# PE O-32:1

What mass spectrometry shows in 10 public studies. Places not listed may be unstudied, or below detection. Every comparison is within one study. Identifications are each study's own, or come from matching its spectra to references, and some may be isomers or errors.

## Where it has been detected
  liver (Mus musculus)	2 studies
  HCT116 cells (Homo sapiens)	1 study
  brain organoids (Homo sapiens)	1 study
  MIA PaCa-2 cells (Homo sapiens)	1 study
  RCC4 cells (Homo sapiens)	1 study
  eye (Mus musculus)	1 study
  epididymal adipose tissue (Mus musculus)	1 study
  cerebral cortex (Mus musculus)	1 study
  skeletal muscle (Mus musculus)	1 study
  brain (Mus musculus)	1 study
  spinal cord (Mus musculus)	1 study

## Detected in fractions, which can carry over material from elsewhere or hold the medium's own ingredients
  skeletal muscle, mitochondria (Mus musculus)	1 study

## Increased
  outer layer of 3D spheroid vs 2D monolayer — human HCT 116 colon carcinoma cells — 2.4-fold (n=4)

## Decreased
  aged (112 weeks) vs young (8 weeks) — cerebral cortex of male C57BL/6J mice — 1.8-fold (n=5)
  aged (112 weeks) vs young (8 weeks) — femoral muscle of male C57BL/6J mice — 1.6-fold (n=5)
  Cre-positive (Myrf loss) vs Cre-negative, 12 weeks after tamoxifen — spinal cord of Plp1-iCKO-Myrf mice — 1.5-fold (n=5)
  Cre-positive (Myrf loss) vs Cre-negative, 18 weeks after tamoxifen — spinal cord of Plp1-iCKO-Myrf mice — 2.3-fold (n=8)